Dethiobiotin

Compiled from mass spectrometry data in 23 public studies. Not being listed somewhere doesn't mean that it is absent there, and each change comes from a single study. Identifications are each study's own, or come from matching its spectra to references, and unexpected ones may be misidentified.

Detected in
* feces (Homo sapiens) | 4 studies
* cultured cells (Eggerthella lenta) | 1 study
* cultured cells (Fusobacterium nucleatum) | 1 study
* pancreas (Homo sapiens) | 1 study
* sputum (Homo sapiens) | 1 study
* BeWo cells (Homo sapiens) | 1 study
* blood serum (Homo sapiens) | 1 study
* neural progenitor cells (Homo sapiens) | 1 study
* liver (Macaca fascicularis) | 1 study
* hepatic portal vein serum (Macaca fascicularis) | 1 study
* bone marrow (Mus musculus) | 1 study
* urine (Mus musculus) | 1 study
* urine (Mus musculus with Bacteroides thetaiotaomicron with Collinsella aerofaciens with Eubacterium rectale with Parabacteroides distasonis with Edwardsiella tarda) | 1 study
* urine (Mus musculus with Bacteroides thetaiotaomicron with Collinsella aerofaciens with Eubacterium rectale with Parabacteroides distasonis with Edwardsiella tarda with Clostridium sporogenes) | 1 study
* blood plasma (Mus musculus) | 1 study
* Fh1fl/fl cells (Mus musculus) | 1 study
* Fh1-/- cells (Mus musculus) | 1 study
* hypothalamus neurons (Mus musculus) | 1 study
* kidney (Mus musculus) | 1 study
* liver (Mus musculus) | 1 study
* blood serum (Mus musculus) | 1 study
* cultured cells (Phaeodactylum tricornutum) | 1 study
* liver (Rattus norvegicus) | 1 study
* cultured cells (Trypanosoma brucei brucei) | 1 study

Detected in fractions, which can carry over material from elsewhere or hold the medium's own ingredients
* BeWo cells, culture medium (Homo sapiens) | 1 study
* cultured cells, culture medium (Phaeodactylum tricornutum) | 1 study
* cultured cells, culture medium (Veillonella parvula) | 1 study

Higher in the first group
* spent medium from axenic Phaeodactylum tricornutum cultures; 12 days vs 0 days after inoculation: 100x (n=4)

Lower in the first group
* anaerobic liquid cultures of Eggerthella lenta (cells and medium); 48 h vs 6 h of growth in BHI-R medium: 5.3x (n=3)
* anaerobic liquid cultures of Eggerthella lenta (cells and medium); 48 h vs 6 h of growth in CHG-R medium: 7.4x (n=3)
* anaerobic liquid cultures of Eggerthella lenta (cells and medium); 48 h vs 6 h of growth in Gifu-R medium: 1.7x (n=3)
* anaerobic liquid cultures of Eggerthella lenta (cells and medium); 48 h vs 6 h of growth in Mega-R medium: 7.3x (n=3)